Chlamydomonas reinhardtii MPPA2 Mitochondrial processing peptidase alpha subunit

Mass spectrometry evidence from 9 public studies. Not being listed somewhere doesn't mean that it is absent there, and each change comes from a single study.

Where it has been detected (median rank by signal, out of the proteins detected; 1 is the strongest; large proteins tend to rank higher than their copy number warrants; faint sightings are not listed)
cultured cells [rank 200 of 1600 (8 studies, middle half 140 to 250)]

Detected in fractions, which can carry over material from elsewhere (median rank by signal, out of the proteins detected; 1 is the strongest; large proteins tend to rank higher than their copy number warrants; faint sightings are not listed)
cultured cells, mitochondria [rank 19 of 600 (1 study)]
chloroplasts, thylakoid membranes [rank 65 of 380 (1 study)]

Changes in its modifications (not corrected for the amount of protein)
S147 phosphorylation (CHLRE_12g509750v5): high light for 24 h vs normal light [Chlamydomonas reinhardtii cells grown photoautotrophically in TP medium (strains CC-124, CC-125 and CC-4375 IFT46::YFP)]: 3.6× lower (n=12)